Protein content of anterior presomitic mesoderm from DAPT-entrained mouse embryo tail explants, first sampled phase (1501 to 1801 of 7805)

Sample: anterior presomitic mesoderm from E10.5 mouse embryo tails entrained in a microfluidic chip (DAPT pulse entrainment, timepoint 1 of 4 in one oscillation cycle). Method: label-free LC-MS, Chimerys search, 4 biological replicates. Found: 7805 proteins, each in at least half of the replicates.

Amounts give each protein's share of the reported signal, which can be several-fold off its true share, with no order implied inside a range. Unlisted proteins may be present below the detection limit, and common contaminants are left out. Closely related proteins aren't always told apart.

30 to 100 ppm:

| Gene | Protein |
| --- | --- |
| Aacs | Acetoacetyl-CoA synthetase |
| Acaa1a | 3-ketoacyl-CoA thiolase A, peroxisomal |
| aco1 | Aconitate hydratase |
| Acot7 | Cytosolic acyl coenzyme A thioester hydrolase |
| Ak3 | GTP:AMP phosphotransferase AK3, mitochondrial |
| Akap13 | A-kinase anchor protein 13 |
| Alad | Delta-aminolevulinic acid dehydratase |
| Ampd2 | AMP deaminase 2 |
| Ankhd1 | Ankyrin repeat and KH domain-containing 1 |
| Anxa7 | Annexin A7 |
| Apool | MICOS complex subunit Mic27 |
| Aqr | RNA helicase aquarius |
| Arfgap2 | ADP-ribosylation factor GTPase-activating protein 2 |
| Arhgap35 | Glucocorticoid receptor DNA binding factor 1 |
| Arl3 | ADP-ribosylation factor-like protein 3 |
| Asph | Aspartyl/asparaginyl beta-hydroxylase |
| Atad2 | ATPase family AAA domain-containing protein 2 |
| Atp5mf | ATP synthase F(0) complex subunit f, mitochondrial |
| Atxn2 | Ataxin-2 |
| Bax | Bcl2-associated X protein, isoform CRA_b |
| Bcap31 | Putative uncharacterized protein |
| Bcas2 | Pre-mRNA-splicing factor SPF27 |
| Bin1 | Myc box-dependent-interacting protein 1 |
| Blvrb | Biliverdin reductase B (Flavin reductase (NADPH)) |
| Bms1 | MKIAA0187 protein |
| Bola2 | BolA-like protein 2 |
| Bop1 | Ribosome biogenesis protein BOP1 |
| Btaf1 | TBP-associated factor 170 |
| Btf3l4 | Transcription factor BTF3 |
| Cab39 | Calcium-binding protein 39 |
| Ccdc47 | PAT complex subunit CCDC47 |
| Cep131 | 5-azacytidine induced gene 1 |
| Cfdp1 | Craniofacial development protein 1 |
| Cggbp1 | CGG triplet repeat-binding protein 1 |
| Chaf1a | Chromatin assembly factor 1 subunit A |
| Chaf1b | Chromatin assembly factor 1 subunit B |
| Chd8 | Chromodomain-helicase-DNA-binding protein 8 |
| Cisd1 | CDGSH iron-sulfur domain-containing protein 1 |
| Cit | Citron Rho-interacting kinase |
| Clpp | ATP-dependent Clp protease proteolytic subunit, mitochondrial |
| Clpx | ATP-dependent clpX-like chaperone, mitochondrial |
| Clstn1 | Calsyntenin-1 |
| Cmpk1 | UMP-CMP kinase |
| Cnot3 | CCR4-NOT transcription complex subunit 3 |
| Colgalt1 | Procollagen galactosyltransferase 1 |
| Cope | Coatomer subunit epsilon |
| Cpox | Oxygen-dependent coproporphyrinogen-III oxidase, mitochondrial |
| Cpsf7 | Cleavage and polyadenylation specificity factor subunit 7 |
| Cpt2 | Carnitine O-palmitoyltransferase 2, mitochondrial |
| Crebbp | CREB-binding protein |
| Crk | Adapter molecule crk |
| Csrp1 | Csrp1 protein |
| Ctbp1 | C-terminal-binding protein 1 |
| Ctcf | Transcriptional repressor CTCF |
| Ctsb | Cathepsin B |
| Cxadr | Coxsackievirus and adenovirus receptor homolog |
| Dazap1 | DAZ associated protein 1, isoform CRA_b |
| Dcaf13 | DDB1- and CUL4-associated factor 13 |
| Ddah1 | N(G),N(G)-dimethylarginine dimethylaminohydrolase 1 |
| Ddx41 | DEAD (Asp-Glu-Ala-Asp) box polypeptide 41 |
| Ddx47 | DEAD (Asp-Glu-Ala-Asp) box polypeptide 47 |
| Ddx50 | DEAD (Asp-Glu-Ala-Asp) box polypeptide 50 |
| Decr1 | 2,4-dienoyl-CoA reductase [(3E)-enoyl-CoA-producing], mitochondrial |
| Dhrs1 | Dehydrogenase/reductase SDR family member 1 |
| Dhrs4 | Dehydrogenase/reductase SDR family member 4 |
| Dhx36 | ATP-dependent DNA/RNA helicase DHX36 |
| Dhx38 | DEAH (Asp-Glu-Ala-His) box polypeptide 38 |
| Dlg1 | Disks large homolog 1 |
| Dnajb1 | DnaJ homolog subfamily B member 1 |
| Dnajb11 | DnaJ homolog subfamily B member 11 |
| Dock1 | Dedicator of cytokinesis protein 1 |
| Eed | Polycomb protein EED |
| Eif1 | Eukaryotic translation initiation factor 1 |
| Eif1ax | Eukaryotic translation initiation factor 1A, X-chromosomal |
| Eif2b2 | Translation initiation factor eIF2B subunit beta |
| Elac2 | Putative uncharacterized protein |
| Emc1 | C230096C10Rik protein |
| Emc8 | ER membrane protein complex subunit 8 |
| Emd | Emerin |
| Eml2 | Echinoderm microtubule-associated protein-like 2 |
| Ephb4 | Ephrin type-B receptor 4 |
| Epm2aip1 | EPM2A-interacting protein 1 |
| Erc1 | ELKS/Rab6-interacting/CAST family member 1 |
| Ergic1 | MKIAA1181 protein |
| Esf1 | ESF1 homolog |
| Exosc6 | Exosome complex component MTR3 |
| Fabp7 | Fatty acid-binding protein, brain |
| FAM120A | Constitutive coactivator of PPAR-gamma-like protein 1 |
| Fip1l1 | Pre-mRNA 3'-end-processing factor FIP1 |
| Fkbp9 | Peptidyl-prolyl cis-trans isomerase FKBP9 |
| Flii | Protein flightless-1 homolog |
| Fth1 | Ferritin heavy chain |
| Ftsj3 | pre-rRNA 2'-O-ribose RNA methyltransferase FTSJ3 |
| Galnt7 | N-acetylgalactosaminyltransferase 7 |
| Gapvd1 | GTPase-activating protein and VPS9 domain-containing protein 1 |
| Gatad2a | Transcriptional repressor p66 alpha |
| Get3 | ATPase GET3 |
| Gfpt1 | Glutamine--fructose-6-phosphate aminotransferase [isomerizing] 1 |
| Gls | Glutaminase kidney isoform, mitochondrial |
| Glul | Glutamine synthetase |
| Gm21992 | RNA-binding protein 14 |
| Gnas | Guanine nucleotide-binding protein G(s) subunit alpha isoforms XLas |
| Gng12 | Guanine nucleotide-binding protein subunit gamma |
| Gns | N-acetylglucosamine-6-sulfatase |
| Grhpr | Glyoxylate reductase/hydroxypyruvate reductase |
| Grwd1 | Glutamate-rich WD repeat-containing protein 1 |
| Gtf3c5 | General transcription factor 3C polypeptide 5 |
| Hars2 | Histidine--tRNA ligase, mitochondrial |
| Hdac2 | Histone deacetylase |
| Hibadh | 3-hydroxyisobutyrate dehydrogenase, mitochondrial |
| Hmgcl | Hydroxymethylglutaryl-CoA lyase, mitochondrial |
| Hmgn5 | High mobility group nucleosome-binding domain-containing protein 5 |
| Hnrnph2 | Heterogeneous nuclear ribonucleoprotein H2 |
| Iars2 | Isoleucine--tRNA ligase, mitochondrial |
| Ilkap | Integrin-linked kinase-associated serine/threonine phosphatase 2C |
| Incenp | Inner centromere protein |
| IntS13 | Integrator complex subunit 13 |
| Ints3 | Integrator complex subunit 3 |
| Ipo11 | Importin-11 |
| Ist1 | IST1 homolog |
| Itga5 | Integrin alpha-5 |
| Itgav | Integrin alpha-V |
| Itgb5 | Integrin beta |
| Iws1 | Protein IWS1 homolog |
| Kdm3b | Lysine-specific demethylase 3B |
| Kifc5b | Kinesin-like protein |
| Krt7 | Keratin, type II cytoskeletal 7 |
| Lef1 | Lef1 protein |
| Lims1 | LIM and senescent cell antigen-like-containing domain protein |
| Lman2 | Vesicular integral-membrane protein VIP36 |
| Lrpap1 | Uncharacterized protein |
| Lsm14a | Protein LSM14 homolog A |
| Lsm3 | U6 snRNA-associated Sm-like protein LSm3 |
| Lsm7 | U6 snRNA-associated Sm-like protein LSm7 |
| Luc7l | Putative RNA-binding protein Luc7-like 1 |
| Luzp1 | Leucine zipper protein 1 |
| Mad1l1 | Mitotic spindle assembly checkpoint protein MAD1 |
| Magi1 | Membrane-associated guanylate kinase, WW and PDZ domain-containing protein 1 |
| Magohb | Mago nashi protein |
| Man2a1 | Alpha-mannosidase 2 |
| Maoa | Amine oxidase |
| Map2k1 | Dual specificity mitogen-activated protein kinase kinase 1 |
| Map2k6 | Dual specificity mitogen-activated protein kinase kinase 6 |
| Mapkapk2 | Putative uncharacterized protein |
| Mccc2 | Methylcrotonoyl-CoA carboxylase beta chain, mitochondrial |
| Mdc1 | Mediator of DNA damage checkpoint protein 1 |
| Me2 | NAD-dependent malic enzyme, mitochondrial |
| Mfge8 | Lactadherin |
| Mlec | Malectin |
| Mogs | Putative uncharacterized protein |
| Mrpl15 | Large ribosomal subunit protein uL15m |
| Mrpl41 | Large ribosomal subunit protein mL41 |
| Msi1 | RNA-binding protein Musashi homolog 1 |
| Mtch2 | Mitochondrial carrier homolog 2 |
| Naa20 | N-acetyltransferase 5 (ARD1 homolog, S. cerevisiae), isoform CRA_a |
| Naa25 | N-alpha-acetyltransferase 25, NatB auxiliary subunit |
| Nans | N-acetylneuraminate-9-phosphate synthase |
| Ncbp2 | Nuclear cap-binding protein subunit 2 |
| Ncoa5 | Nuclear receptor coactivator 5 |
| Ncor1 | Nuclear receptor co-repressor 1, isoform CRA_a |
| Ndufa13 | NADH dehydrogenase [ubiquinone] 1 alpha subcomplex subunit 13 |
| Ndufa8 | NADH dehydrogenase [ubiquinone] 1 alpha subcomplex subunit 8 |
| Nedd8 | Ubiquitin-like protein NEDD8 |
| Nek9 | MKIAA1995 protein |
| Nipbl | Nipped-B-like protein |
| Nisch | Nischarin |
| Nol6 | Nucleolar protein 6 |
| Nop14 | Nucleolar protein 14 |
| Nop16 | Nucleolar protein 16 |
| Notch1 | Neurogenic locus notch homolog protein 1 |
| Nsd2 | Histone-lysine N-methyltransferase NSD2 |
| Nudcd1 | NudC domain-containing protein 1 |
| Nudt10 | Diphosphoinositol polyphosphate phosphohydrolase 3-alpha |
| Nup35 | Nucleoporin NUP35 |
| Nup37 | Nucleoporin Nup37 |
| Nup50 | Nuclear pore complex protein Nup50 |
| Nxn | Nucleoredoxin |
| Oga | Protein O-GlcNAcase |
| Ogfr | Opioid growth factor receptor |
| Opa1 | Dynamin-like GTPase OPA1, mitochondrial |
| P3h1 | Prolyl 3-hydroxylase 1 |
| Pacsin2 | Protein kinase C and casein kinase substrate in neurons 2, isoform CRA_a |
| Paf1 | RNA polymerase II-associated factor 1 homolog |
| Pafah1b2 | Platelet-activating factor acetylhydrolase IB subunit alpha2 |
| Pak1ip1 | p21-activated protein kinase-interacting protein 1 |
| Papss1 | Bifunctional 3'-phosphoadenosine 5'-phosphosulfate synthase 1 |
| Pcdh8 | Protocadherin-8 |
| Pck2 | Phosphoenolpyruvate carboxykinase |
| Pcmt1 | Protein-L-isoaspartate O-methyltransferase |
| Pdk3 | Pdk3 protein |
| Pea15 | Astrocytic phosphoprotein PEA-15 |
| Pelp1 | Proline, glutamic acid and leucine rich protein 1 |
| Pfdn1 | Prefoldin 1 |
| Pgm3 | Phosphoacetylglucosamine mutase |
| Phip | PH-interacting protein |
| Pin1 | Peptidyl-prolyl cis-trans isomerase |
| Pitpna | Putative uncharacterized protein |
| Pkn2 | Serine/threonine-protein kinase N2 |
| Plin3 | Perilipin-3 |
| Pnpt1 | Polyribonucleotide nucleotidyltransferase 1, mitochondrial |
| Pola1 | DNA polymerase alpha catalytic subunit |
| Poldip2 | Polymerase delta-interacting protein 2 |
| Polr2c | DNA-directed RNA polymerase II subunit RPB3 |
| Pop1 | Processing of 1, ribonuclease P/MRP family, (S. cerevisiae) |
| Ppan | Suppressor of SWI4 1 homolog |
| Ppp1r8 | Nuclear inhibitor of protein phosphatase 1 |
| Ppp4c | Serine/threonine-protein phosphatase |
| Ppp4r2 | Serine/threonine-protein phosphatase 4 regulatory subunit 2 |
| Ppp6c | Serine/threonine-protein phosphatase 6 catalytic subunit |
| Ppp6r3 | SAPS domain family, member 3, isoform CRA_c |
| Prpsap1 | MCG6846, isoform CRA_c |
| Psmd9 | 26S proteasome non-ATPase regulatory subunit 9 |
| PSME2b | MCG22048, isoform CRA_c |
| Ptpn1 | Tyrosine-protein phosphatase non-receptor type |
| Purb | Transcriptional regulator protein Pur-beta |
| Pwp1 | Periodic tryptophan protein 1 homolog |
| Rab10 | Putative uncharacterized protein |
| Rab6a | Ras-related protein Rab-6A |
| Rai14 | Ankycorbin |
| Rap1b | Putative uncharacterized protein |
| Rap1gds1 | Rap1 GTPase-GDP dissociation stimulator 1 |
| Rap2c | Ras-related protein Rap-2c |
| Rbbp6 | E3 ubiquitin-protein ligase RBBP6 |
| Rbx1 | E3 ubiquitin-protein ligase RBX1 |
| Rcn3 | Reticulocalbin-3 |
| Rnf114 | E3 ubiquitin-protein ligase RNF114 |
| Rnf2 | E3 ubiquitin-protein ligase RING2 |
| Rprd1b | Regulation of nuclear pre-mRNA domain-containing protein 1B |
| Rps6ka1 | Rps6ka1 protein |
| Sall4 | Sal-like protein 4 |
| Scaf11 | SR-related CTD-associated factor 11 |
| Sec22b | Vesicle-trafficking protein SEC22b |
| Sec62 | Translocation protein SEC62 |
| Selenoh | Selenoprotein H |
| Sephs1 | Selenide, water dikinase 1 |
| Serpinb6a | Serine (or cysteine) peptidase inhibitor, clade B, member 6a |
| Serpine2 | Glia-derived nexin |
| Setdb1 | Histone-lysine N-methyltransferase |
| Sf3b5 | Splicing factor 3B subunit 5 |
| Ska3 | SKA complex subunit 3 |
| Skic8 | Superkiller complex protein 8 |
| Smarcad1 | SWI/SNF-related matrix-associated actin-dependent regulator of chromatin subfamily A containing DEAD/H box 1 |
| Smc6 | Structural maintenance of chromosomes protein 6 |
| Smoc1 | SPARC-related modular calcium-binding protein 1 |
| Sms | Spermine synthase |
| Snrpb2 | U2 small nuclear ribonucleoprotein B'' |
| Snx3 | Putative uncharacterized protein |
| Snx5 | Sorting nexin |
| Spats2 | Spermatogenesis-associated serine-rich protein 2 |
| Sri | Sorcin |
| Srsf11 | Serine/arginine-rich-splicing factor 11 |
| Ssr1 | Putative uncharacterized protein |
| Stag1 | Cohesin subunit SA-1 |
| Stau1 | Putative uncharacterized protein |
| Stk24 | Putative uncharacterized protein |
| Strbp | Spermatid perinuclear RNA-binding protein |
| Strn3 | Striatin-3 |
| Tbc1d15 | TBC1 domain family member 15 |
| Tecr | Very-long-chain enoyl-CoA reductase |
| Tfg | TFG protein |
| Tfip11 | Tuftelin-interacting protein 11 |
| Thoc5 | THO complex subunit 5 homolog |
| Tle3 | Transducin-like enhancer protein 3 |
| Tm9sf4 | Transmembrane 9 superfamily member 4 |
| Tmed9 | Putative uncharacterized protein |
| Tmem132c | Transmembrane protein 132C |
| Tmod3 | Putative uncharacterized protein |
| Tnpo3 | Transportin-3 |
| Tomm34 | Mitochondrial import receptor subunit TOM34 |
| Tomm40 | Mitochondrial import receptor subunit TOM40 homolog |
| Trnt1 | CCA tRNA nucleotidyltransferase 1, mitochondrial |
| Tsn | Translin |
| Tsr1 | Pre-rRNA-processing protein TSR1 homolog |
| Tubg1 | Tubulin gamma chain |
| Tyms | Thymidylate synthase |
| Ube2o | (E3-independent) E2 ubiquitin-conjugating enzyme UBE2O |
| Ube2z | Ubiquitin-conjugating enzyme E2 Z |
| Ube3a | MKIAA4216 protein |
| Ubqln4 | Ubiquilin-4 |
| Uchl5 | Ubiquitin carboxyl-terminal hydrolase isozyme L5 |
| Uqcrq | Cytochrome b-c1 complex subunit 8 |
| Urod | Uroporphyrinogen decarboxylase |
| Usp15 | Ubiquitin carboxyl-terminal hydrolase 15 |
| Usp19 | Ubiquitin carboxyl-terminal hydrolase 19 |
| Usp4 | Ubiquitin carboxyl-terminal hydrolase 4 |
| Utp14a | U3 small nucleolar RNA-associated protein 14 homolog A |
| Utp18 | Putative uncharacterized protein |
| Utrn | Utrophin |
| Vps4b | Putative uncharacterized protein |
| Vta1 | Vacuolar protein sorting-associated protein VTA1 homolog |
| Wapl | Wings apart-like protein homolog |
| Wdr36 | WD repeat domain 36 |
| Xrcc1 | DNA repair protein XRCC1 |
| Xrcc5 | X-ray repair cross-complementing protein 5 |
| Xrcc6 | X-ray repair cross-complementing protein 6 |
| Ybx3 | Y-box-binding protein 3 |
| Yme1l1 | ATP-dependent zinc metalloprotease YME1L1 |
| Zbed5 | SCAN domain containing 3 |
| Zc3h18 | RIKEN cDNA 5830416A07, isoform CRA_c |
| Zc3h4 | Zinc finger CCCH domain-containing protein 4 |
| Zranb2 | Zinc finger Ran-binding domain-containing protein 2 |